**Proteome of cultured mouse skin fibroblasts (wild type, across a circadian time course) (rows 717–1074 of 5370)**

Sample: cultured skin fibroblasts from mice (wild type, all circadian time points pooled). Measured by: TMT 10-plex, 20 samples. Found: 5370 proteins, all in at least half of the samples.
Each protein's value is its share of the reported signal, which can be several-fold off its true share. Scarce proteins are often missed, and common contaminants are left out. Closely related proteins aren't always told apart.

* Tubulin-specific chaperone A (Tbca)  340 ppm
* Galectin-3-binding protein (Lgals3bp)  340 ppm
* Protein disulfide isomerase Creld2 (Creld2)  340 ppm
* Succinate dehydrogenase [ubiquinone] iron-sulfur subunit, mitochondrial (Sdhb)  340 ppm
* Death-associated protein 1 (Dap)  340 ppm
* Protein SGT1 homolog (Sugt1)  340 ppm
* Coiled-coil domain-containing protein 6 (Ccdc6)  340 ppm
* Presequence protease, mitochondrial (Pitrm1)  330 ppm
* Paralemmin-1 (Palm)  330 ppm
* 14-3-3 protein eta (Ywhah)  330 ppm
* Gamma-adducin (Add3)  330 ppm
* SUMO-activating enzyme subunit 1 (Sae1)  330 ppm
* Beta-galactosidase (Glb1)  330 ppm
* S-adenosylhomocysteine hydrolase-like protein 1 (Ahcyl1)  330 ppm
* Tubulin-specific chaperone D (Tbcd)  330 ppm
* N-alpha-acetyltransferase 15, NatA auxiliary subunit (Naa15)  330 ppm
* NADPH--cytochrome P450 reductase (Por)  330 ppm
* Serrate RNA effector molecule homolog (Srrt)  330 ppm
* Plexin-B2 (Plxnb2)  330 ppm
* Dihydrolipoyllysine-residue succinyltransferase component of 2-oxoglutarate dehydrogenase complex, mitochondrial (Dlst)  330 ppm
* Poly(rC)-binding protein 2 (Pcbp2)  330 ppm
* Aspartyl aminopeptidase (Dnpep)  330 ppm
* Pyruvate dehydrogenase E1 component subunit alpha, somatic form, mitochondrial (Pdha1)  330 ppm
* Acyl-CoA-binding protein (Dbi)  330 ppm
* ATP synthase peripheral stalk subunit d, mitochondrial (Atp5pd)  330 ppm
* GDH/6PGL endoplasmic bifunctional protein (H6pd)  330 ppm
* 26S proteasome non-ATPase regulatory subunit 8 (Psmd8)  330 ppm
* 26S proteasome regulatory subunit 10B (Psmc6)  330 ppm
* Ferritin light chain 1 (Ftl1)  330 ppm
* Lamina-associated polypeptide 2, isoforms beta/delta/epsilon/gamma (Tmpo)  330 ppm
* Glutathione S-transferase P 1 (Gstp1/Gstp2)  330 ppm
* Mitochondrial import receptor subunit TOM70 (Tomm70)  320 ppm
* Cytoskeleton-associated protein 5 (Ckap5)  320 ppm
* Serine/threonine-protein phosphatase 2A catalytic subunit alpha isoform (Ppp2ca)  320 ppm
* Ras-related protein Rab-10 (Rab10)  320 ppm
* N-acetylneuraminate-9-phosphate synthase (Nans)  320 ppm
* Isocitrate dehydrogenase [NAD] subunit alpha, mitochondrial (Idh3a)  320 ppm
* GTP-binding protein SAR1a (Sar1a)  320 ppm
* Serine--tRNA ligase, cytoplasmic (Sars1)  320 ppm
* Sorting nexin-3 (Snx3)  320 ppm
* Peptidyl-prolyl cis-trans isomerase C (Ppic)  320 ppm
* L-lactate dehydrogenase B chain (Ldhb)  320 ppm
* Transcription factor BTF3 (Btf3)  320 ppm
* Charged multivesicular body protein 4b (Chmp4b)  320 ppm
* Serine/threonine-protein kinase DCLK1 (Dclk1)  320 ppm
* Pyridoxal-dependent decarboxylase domain-containing protein 1 (Pdxdc1)  320 ppm
* Proteasome subunit alpha type-5 (Psma5)  320 ppm
* Ras-related C3 botulinum toxin substrate 1 (Rac1/Rac3/Rac2)  320 ppm
* Glutamine--tRNA ligase (Qars1)  320 ppm
* Sepiapterin reductase (Spr)  320 ppm
* Y-box-binding protein 1 (Ybx1)  320 ppm
* Sterol carrier protein 2 (Scp2)  320 ppm
* Eukaryotic translation initiation factor 3 subunit E (Eif3e)  320 ppm
* Eukaryotic translation initiation factor 3 subunit G (Eif3g)  320 ppm
* Heterogeneous nuclear ribonucleoprotein L-like (Hnrnpll)  320 ppm
* Cytochrome c oxidase subunit NDUFA4 (Ndufa4)  320 ppm
* Peroxiredoxin-4 (Prdx4)  320 ppm
* CTP synthase 1 (Ctps1)  320 ppm
* Protocadherin Fat 4 (Fat4)  320 ppm
* Importin-9 (Ipo9)  320 ppm
* Cystatin-B (Cstb)  310 ppm
* cAMP-dependent protein kinase type I-alpha regulatory subunit (Prkar1a)  310 ppm
* Serine/threonine-protein phosphatase 2A 55 kDa regulatory subunit B alpha isoform (Ppp2r2a)  310 ppm
* Serine/threonine-protein kinase MRCK beta (Cdc42bpb)  310 ppm
* Protein CDV3 (Cdv3)  310 ppm
* Endosialin (Cd248)  310 ppm
* Activated RNA polymerase II transcriptional coactivator p15 (Sub1)  310 ppm
* Enoyl-CoA hydratase, mitochondrial (Echs1)  310 ppm
* Cytochrome c oxidase subunit 4 isoform 1, mitochondrial (Cox4i1)  310 ppm
* Pyruvate dehydrogenase E1 component subunit beta, mitochondrial (Pdhb)  310 ppm
* Cleavage and polyadenylation specificity factor subunit 6 (Cpsf6)  310 ppm
* Nucleolar transcription factor 1 (Ubtf)  310 ppm
* Prolyl 3-hydroxylase 1 (P3h1)  310 ppm
* Cold shock domain-containing protein E1 (Csde1)  310 ppm
* Cytochrome c oxidase subunit 6B1 (Cox6b1)  310 ppm
* Lon protease homolog, mitochondrial (Lonp1)  310 ppm
* Bcl-2-associated transcription factor 1 (Bclaf1)  310 ppm
* Acetyl-CoA carboxylase 1 (Acaca)  310 ppm
* Phosphatidylinositol transfer protein alpha isoform (Pitpna)  310 ppm
* ATP synthase peripheral stalk subunit b, mitochondrial (Atp5pb)  310 ppm
* Peptidyl-prolyl cis-trans isomerase FKBP2 (Fkbp2)  300 ppm
* Ubiquitin carboxyl-terminal hydrolase 14 (Usp14)  300 ppm
* Heat shock protein 75 kDa, mitochondrial (Trap1)  300 ppm
* Nck-associated protein 1 (Nckap1)  300 ppm
* Myc box-dependent-interacting protein 1 (Bin1)  300 ppm
* Nucleobindin-2 (Nucb2)  300 ppm
* Sorting nexin-1 (Snx1)  300 ppm
* Ubiquitin-conjugating enzyme E2 variant 2 (Ube2v2)  300 ppm
* SWI/SNF-related matrix-associated actin-dependent regulator of chromatin subfamily A member 5 (Smarca5)  300 ppm
* Phospholipase A-2-activating protein (Plaa)  300 ppm
* Eukaryotic translation initiation factor 3 subunit I (Eif3i)  300 ppm
* Ceruloplasmin (Cp)  300 ppm
* DNA replication licensing factor MCM3 (Mcm3)  300 ppm
* Transcription elongation regulator 1 (Tcerg1)  300 ppm
* Eukaryotic translation initiation factor 3 subunit H (Eif3h)  300 ppm
* Splicing factor 3A subunit 3 (Sf3a3)  300 ppm
* UMP-CMP kinase (Cmpk1)  300 ppm
* Matrix metalloproteinase-14 (Mmp14)  300 ppm
* Proteasome subunit alpha type-2 (Psma2)  300 ppm
* Nicotinamide phosphoribosyltransferase (Nampt)  300 ppm
* C-Jun-amino-terminal kinase-interacting protein 4 (Spag9)  300 ppm
* Phenylalanine--tRNA ligase alpha subunit (Farsa)  300 ppm
* Eukaryotic translation initiation factor 4 gamma 2 (Eif4g2)  300 ppm
* Inhibitor of nuclear factor kappa-B kinase-interacting protein (Ikbip)  300 ppm
* Peroxisomal multifunctional enzyme type 2 (Hsd17b4)  300 ppm
* Latent-transforming growth factor beta-binding protein 1 (Ltbp1)  300 ppm
* Large ribosomal subunit protein eL37 (Rpl37)  300 ppm
* Protein FAM162A (Fam162a)  300 ppm
* Large ribosomal subunit protein eL30 (Rpl30)  300 ppm
* Small ribosomal subunit protein uS10 (Rps20)  300 ppm
* Heat shock protein 105 kDa (Hsph1)  300 ppm
* ATP synthase F(1) complex subunit gamma, mitochondrial (Atp5f1c)  300 ppm
* Cytochrome b-c1 complex subunit 7 (Uqcrb)  300 ppm
* Microtubule-associated protein 1S (Map1s)  300 ppm
* Transmembrane protein 43 (Tmem43)  300 ppm
* Beta-hexosaminidase subunit beta (Hexb)  300 ppm
* Dehydrogenase/reductase SDR family member 1 (Dhrs1)  300 ppm
* Decorin (Dcn)  290 ppm
* DNA repair nuclease/redox regulator APEX1 (Apex1)  290 ppm
* Microtubule-associated protein RP/EB family member 1 (Mapre1)  290 ppm
* Vesicle-fusing ATPase (Nsf)  290 ppm
* COP9 signalosome complex subunit 4 (Cops4)  290 ppm
* Nuclear pore complex protein Nup93 (Nup93)  290 ppm
* BAR/IMD domain-containing adapter protein 2 (Baiap2)  290 ppm
* Chromodomain-helicase-DNA-binding protein 4 (Chd4)  290 ppm
* Platelet-activating factor acetylhydrolase IB subunit beta (Pafah1b1)  290 ppm
* Protein Hook homolog 3 (Hook3)  290 ppm
* ELAV-like protein 1 (Elavl1)  290 ppm
* Vesicular integral-membrane protein VIP36 (Lman2)  290 ppm
* Signal recognition particle subunit SRP54 (Srp54)  290 ppm
* CD2-associated protein (Cd2ap)  290 ppm
* Large ribosomal subunit protein eL21 (Rpl21)  290 ppm
* Transmembrane emp24 domain-containing protein 2 (Tmed2)  290 ppm
* Cytochrome c oxidase subunit 5B, mitochondrial (Cox5b)  290 ppm
* PEST proteolytic signal-containing nuclear protein (Pcnp)  290 ppm
* Calpain small subunit 1 (Capns1)  290 ppm
* Ras GTPase-activating protein-binding protein 1 (G3bp1)  290 ppm
* Tight junction protein 1 (Tjp1)  290 ppm
* Enhancer of rudimentary homolog (Erh)  290 ppm
* Myelin expression factor 2 (Myef2)  290 ppm
* Splicing factor 3B subunit 2 (Sf3b2)  290 ppm
* Testin (Tes)  290 ppm
* 4-trimethylaminobutyraldehyde dehydrogenase (Aldh9a1)  290 ppm
* Pre-B-cell leukemia transcription factor-interacting protein 1 (Pbxip1)  280 ppm
* Protein PML (Pml)  280 ppm
* Galectin-3 (Lgals3)  280 ppm
* Ras-related protein Rab-11B (Rab11b/Rab11a)  280 ppm
* RNA-binding protein FXR1 (Fxr1)  280 ppm
* H-2 class I histocompatibility antigen, D-B alpha chain (H2-D1/H2-L)  280 ppm
* Probable ATP-dependent RNA helicase DDX6 (Ddx6)  280 ppm
* S-methyl-5'-thioadenosine phosphorylase (Mtap)  280 ppm
* Serine/arginine-rich splicing factor 5 (Srsf5)  280 ppm
* Disks large homolog 1 (Dlg1)  280 ppm
* Ubiquitin thioesterase OTUB1 (Otub1)  280 ppm
* Alpha-N-acetylglucosaminidase (Naglu)  280 ppm
* Protein transport protein Sec61 subunit alpha isoform 1 (Sec61a1)  280 ppm
* Serine/arginine-rich splicing factor 7 (Srsf7)  280 ppm
* E3 ubiquitin-protein ligase HUWE1 (Huwe1)  280 ppm
* Hematopoietic progenitor cell antigen CD34 (Cd34)  280 ppm
* Sorcin (Sri)  280 ppm
* DNA replication licensing factor MCM6 (Mcm6)  280 ppm
* Ataxin-2-like protein (Atxn2l)  280 ppm
* Proteasome subunit beta type-5 (Psmb5)  280 ppm
* NADP-dependent malic enzyme (Me1)  280 ppm
* Protein S100-A13 (S100a13)  280 ppm
* Succinate--CoA ligase [ADP/GDP-forming] subunit alpha, mitochondrial (Suclg1)  280 ppm
* Superoxide dismutase [Mn], mitochondrial (Sod2)  280 ppm
* Dedicator of cytokinesis protein 7 (Dock7)  280 ppm
* Golgi-specific brefeldin A-resistance guanine nucleotide exchange factor 1 (Gbf1)  280 ppm
* Actin-related protein 2/3 complex subunit 3 (Arpc3)  280 ppm
* Serine/arginine-rich splicing factor 2 (Srsf2)  280 ppm
* Annexin A11 (Anxa11)  280 ppm
* Eukaryotic translation initiation factor 1A, X-chromosomal (Eif1ax)  280 ppm
* D-glutamate cyclase, mitochondrial (Dglucy)  270 ppm
* Mitogen-activated protein kinase 3 (Mapk3)  270 ppm
* Putative phospholipase B-like 2 (Plbd2)  270 ppm
* NEDD8-conjugating enzyme Ubc12 (Ube2m)  270 ppm
* Clathrin interactor 1 (Clint1)  270 ppm
* Splicing factor U2AF 65 kDa subunit (U2af2)  270 ppm
* Basigin (Bsg)  270 ppm
* Catalase (Cat)  270 ppm
* Protein RCC2 (Rcc2)  270 ppm
* Apoptosis-inducing factor 1, mitochondrial (Aifm1)  270 ppm
* CD109 antigen (Cd109)  270 ppm
* DnaJ heat shock protein family (Hsp40) member C13 (Dnajc13)  270 ppm
* Scaffold protein ILK (Ilk)  270 ppm
* Adenine phosphoribosyltransferase (Aprt)  270 ppm
* Complement component 1 Q subcomponent-binding protein, mitochondrial (C1qbp)  270 ppm
* Tensin-1 (Tns1)  270 ppm
* Glypican-4 (Gpc4)  270 ppm
* Serine/arginine-rich splicing factor 3 (Srsf3)  270 ppm
* Cullin-3 (Cul3)  270 ppm
* Inosine-5'-monophosphate dehydrogenase 2 (Impdh2)  270 ppm
* RNA-binding protein 39 (Rbm39)  270 ppm
* Four and a half LIM domains protein 3 (Fhl3)  270 ppm
* Myeloid-derived growth factor (Mydgf)  270 ppm
* Splicing factor 1 (Sf1)  270 ppm
* Macrophage migration inhibitory factor (Mif)  270 ppm
* Glutamate--cysteine ligase catalytic subunit (Gclc)  260 ppm
* Metallothionein-1 (Mt1)  260 ppm
* Dihydrolipoyllysine-residue acetyltransferase component of pyruvate dehydrogenase complex, mitochondrial (Dlat)  260 ppm
* Protein Fat1 (Fat1)  260 ppm
* Ferritin heavy chain (Fth1)  260 ppm
* FACT complex subunit SPT16 (Supt16h)  260 ppm
* DNA replication licensing factor MCM4 (Mcm4)  260 ppm
* WASH complex subunit 2 (Washc2)  260 ppm
* Scaffold attachment factor B1 (Safb)  260 ppm
* Methylmalonate-semialdehyde/malonate-semialdehyde dehydrogenase [acylating], mitochondrial (Aldh6a1)  260 ppm
* Aminopeptidase B (Rnpep)  260 ppm
* Guanine nucleotide-binding protein-like 1 (Gnl1)  260 ppm
* Nucleolar protein 56 (Nop56)  260 ppm
* Ras-related protein Rab-2A (Rab2a/Rab2b)  260 ppm
* GTP-binding protein (Ifi47)  260 ppm
* Adenosine 5'-monophosphoramidase HINT1 (Hint1)  260 ppm
* Large ribosomal subunit protein eL43 (Rpl37a)  260 ppm
* ATP synthase peripheral stalk subunit F6, mitochondrial (Atp5pf)  260 ppm
* 26S proteasome non-ATPase regulatory subunit 4 (Psmd4)  260 ppm
* Arginine and glutamate-rich protein 1 (Arglu1)  260 ppm
* ADP-ribosylhydrolase ARH1 (Adprh)  260 ppm
* Ras suppressor protein 1 (Rsu1)  260 ppm
* Calcium-activated chloride channel regulator 3A-1 (Clca3a1)  260 ppm
* Beta-centractin (Actr1b)  260 ppm
* U2 small nuclear ribonucleoprotein B'' (Snrpb2)  260 ppm
* ATP synthase F(0) complex subunit e, mitochondrial (Atp5me)  260 ppm
* Endophilin-B2 (Sh3glb2)  260 ppm
* ELKS/Rab6-interacting/CAST family member 1 (Erc1)  260 ppm
* Nucleolar protein 58 (Nop58)  260 ppm
* Unconventional myosin-XVIIIa (Myo18a)  260 ppm
* Tryptophan--tRNA ligase, cytoplasmic (Wars1)  250 ppm
* Importin-4 (Ipo4)  250 ppm
* NADH dehydrogenase [ubiquinone] flavoprotein 2, mitochondrial (Ndufv2)  250 ppm
* Mitochondrial amidoxime reducing component 2 (Mtarc2)  250 ppm
* Cullin-4B (Cul4b)  250 ppm
* Thioredoxin-dependent peroxide reductase, mitochondrial (Prdx3)  250 ppm
* Acylamino-acid-releasing enzyme (Apeh)  250 ppm
* Phosphatidylinositol-3-phosphatase SAC1 (Sacm1l)  250 ppm
* Serine/threonine-protein kinase OSR1 (Oxsr1)  250 ppm
* Arf-GAP with coiled-coil, ANK repeat and PH domain-containing protein 2 (Acap2)  250 ppm
* Aldehyde dehydrogenase 1A1 (Aldh1a1)  250 ppm
* Phosphoribosylformylglycinamidine synthase (Pfas)  250 ppm
* Platelet-derived growth factor receptor alpha (Pdgfra)  250 ppm
* Death-associated protein kinase 1 (Dapk1)  250 ppm
* COP9 signalosome complex subunit 2 (Cops2)  250 ppm
* Heterogeneous nuclear ribonucleoprotein D-like (Hnrnpdl)  250 ppm
* Guanine nucleotide-binding protein G(s) subunit alpha isoforms short (Gnas)  250 ppm
* Ran GTPase-activating protein 1 (Rangap1)  250 ppm
* Ras-related protein Rab-18 (Rab18)  250 ppm
* Hippocalcin-like protein 1 (Hpcal1/Hpca)  250 ppm
* Dual specificity mitogen-activated protein kinase kinase 2 (Map2k2)  250 ppm
* Endothelial differentiation-related factor 1 (Edf1)  250 ppm
* E3 ubiquitin-protein ligase ARIH1 (Arih1)  250 ppm
* Rho GTPase-activating protein 1 (Arhgap1)  250 ppm
* Sorting and assembly machinery component 50 homolog (Samm50)  250 ppm
* Ras-related protein Rab-6A (Rab6a/Rab6b)  250 ppm
* Aspartate aminotransferase, cytoplasmic (Got1)  250 ppm
* Pro-cathepsin H (Ctsh)  250 ppm
* TRIO and F-actin-binding protein (Triobp)  240 ppm
* Galectin-9 (Lgals9)  240 ppm
* RNA transcription, translation and transport factor protein (RTRAF)  240 ppm
* Neudesin (Nenf)  240 ppm
* Beta-glucuronidase (Gusb)  240 ppm
* Biglycan (Bgn)  240 ppm
* Elongin-C (Eloc)  240 ppm
* Omega-amidase NIT2 (Nit2)  240 ppm
* Protein Tfg (Tfg)  240 ppm
* Large ribosomal subunit protein eL27 (Rpl27)  240 ppm
* E3 ubiquitin-protein ligase CHIP (Stub1)  240 ppm
* DnaJ homolog subfamily A member 2 (Dnaja2)  240 ppm
* Crk-like protein (Crkl)  240 ppm
* Astrocytic phosphoprotein PEA-15 (Pea15)  240 ppm
* Lysosome-associated membrane glycoprotein 1 (Lamp1)  240 ppm
* 26S proteasome non-ATPase regulatory subunit 14 (Psmd14)  240 ppm
* Programmed cell death protein 5 (Pdcd5)  240 ppm
* Tubulin--tyrosine ligase-like protein 12 (Ttll12)  240 ppm
* Large ribosomal subunit protein eL32 (Rpl32)  240 ppm
* Vacuolar protein sorting-associated protein 4B (Vps4b)  240 ppm
* Adenylate kinase 2, mitochondrial (Ak2)  240 ppm
* Small ribosomal subunit protein uS11 (Rps14)  240 ppm
* Dynein light chain 1, cytoplasmic (Dynll1)  240 ppm
* Signal recognition particle subunit SRP68 (Srp68)  240 ppm
* Translocon-associated protein subunit alpha (Ssr1)  240 ppm
* Mitochondrial adenyl nucleotide antiporter SLC25A24 (Slc25a24)  240 ppm
* Microtubule-actin cross-linking factor 1, isoforms 1/2/3/4 (Macf1)  240 ppm
* Actin-related protein 2/3 complex subunit 5 (Arpc5)  240 ppm
* Copper transport protein ATOX1 (Atox1)  240 ppm
* ADP-ribosylation factor GTPase-activating protein 3 (Arfgap3)  240 ppm
* Large ribosomal subunit protein uL22 (Rpl17)  240 ppm
* Fatty acid-binding protein 5 (Fabp5)  230 ppm
* Protein disulfide-isomerase A5 (Pdia5)  230 ppm
* 6-phosphogluconolactonase (Pgls)  230 ppm
* Isovaleryl-CoA dehydrogenase, mitochondrial (Ivd)  230 ppm
* Calcium-regulated heat stable protein 1 (Carhsp1)  230 ppm
* Glycerol-3-phosphate phosphatase (Pgp)  230 ppm
* Catechol O-methyltransferase (Comt)  230 ppm
* Uridine 5'-monophosphate synthase (Umps)  230 ppm
* Glutaminase kidney isoform, mitochondrial (Gls)  230 ppm
* Glia maturation factor beta (Gmfb)  230 ppm
* Small ribosomal subunit protein eS28 (Rps28)  230 ppm
* Thy-1 membrane glycoprotein (Thy1)  230 ppm
* Periostin (Postn)  230 ppm
* 3-hydroxyacyl-CoA dehydrogenase type-2 (Hsd17b10)  230 ppm
* Putative helicase MOV-10 (Mov10)  230 ppm
* Prefoldin subunit 3 (Vbp1)  230 ppm
* DNA replication licensing factor MCM2 (Mcm2)  230 ppm
* Ras-related protein Rab-21 (Rab21)  230 ppm
* Protein mono-ADP-ribosyltransferase PARP9 (Parp9)  230 ppm
* Cytochrome b-c1 complex subunit 2, mitochondrial (Uqcrc2)  230 ppm
* eIF5-mimic protein 1 (Bzw2)  230 ppm
* Histone deacetylase complex subunit SAP18 (Sap18)  230 ppm
* PDZ and LIM domain protein 7 (Pdlim7)  230 ppm
* UTP--glucose-1-phosphate uridylyltransferase (Ugp2)  230 ppm
* Protein-lysine 6-oxidase (Lox)  230 ppm
* Importin-7 (Ipo7)  230 ppm
* Dual E2 ubiquitin-conjugating enzyme/E3 ubiquitin-protein ligase BIRC6 (Birc6)  230 ppm
* Spermidine synthase (Srm)  230 ppm
* Ras-related protein Rab-5C (Rab5c)  230 ppm
* Methanethiol oxidase (Selenbp1/Selenbp2)  230 ppm
* Protein Ppp2r5d (Ppp2r5d)  230 ppm
* Dual specificity mitogen-activated protein kinase kinase 1 (Map2k1)  230 ppm
* Proteasome subunit beta type-1 (Psmb1)  230 ppm
* Endoplasmic reticulum aminopeptidase 1 (Erap1)  230 ppm
* rRNA 2'-O-methyltransferase fibrillarin (Fbl)  230 ppm
* Interferon-induced protein with tetratricopeptide repeats 3 (Ifit3)  230 ppm
* Aldehyde dehydrogenase family 3 member A2 (Aldh3a2)  220 ppm
* Intersectin-1 (Itsn1)  220 ppm
* Eukaryotic translation initiation factor 3 subunit D (Eif3d)  220 ppm
* Eukaryotic translation initiation factor 3 subunit M (Eif3m)  220 ppm
* Pre-mRNA 3'-end-processing factor FIP1 (Fip1l1)  220 ppm
* Liprin-beta-1 (Ppfibp1)  220 ppm
* Cofilin-2 (Cfl2)  220 ppm
* H/ACA ribonucleoprotein complex subunit DKC1 (Dkc1)  220 ppm
* Alpha-soluble NSF attachment protein (Napa)  220 ppm
* Caspase-8 (Casp8)  220 ppm
* Transcriptional regulator protein Pur-beta (Purb)  220 ppm
* Ras-related protein Rab-1B (Rab1b)  220 ppm
* Proteasome adapter and scaffold protein ECM29 (Ecpas)  220 ppm
* Nischarin (Nisch)  220 ppm
* Ribose-phosphate pyrophosphokinase 1 (Prps1)  220 ppm
* Alpha-parvin (Parva)  220 ppm
* Galactokinase (Galk1)  220 ppm
* 26S proteasome non-ATPase regulatory subunit 5 (Psmd5)  220 ppm
* Protein kinase C alpha type (Prkca)  220 ppm
* Sulfide:quinone oxidoreductase, mitochondrial (Sqor)  220 ppm
* Protein-L-isoaspartate(D-aspartate) O-methyltransferase (Pcmt1)  220 ppm
* Nardilysin (Nrdc)  220 ppm
* SWI/SNF complex subunit SMARCC2 (Smarcc2)  220 ppm
* V-type proton ATPase subunit E 1 (Atp6v1e1)  220 ppm
* Ras-related protein Rab-14 (Rab14)  220 ppm
* Anoctamin-6 (Ano6)  220 ppm
* Alpha-N-acetylgalactosaminidase (Naga)  220 ppm
* Large ribosomal subunit protein uL2 (Rpl8)  220 ppm
* Paxillin (Pxn)  220 ppm
* ADP-ribosylation factor 1 (Arf1)  220 ppm
* Protein transport protein Sec16A (Sec16a)  220 ppm
* Heat shock-related 70 kDa protein 2 (Hspa2)  220 ppm
* Actin-related protein 2/3 complex subunit 4 (Arpc4)  220 ppm
* Protein MON2 homolog (Mon2)  220 ppm
* Torsin-1A-interacting protein 1 (Tor1aip1)  220 ppm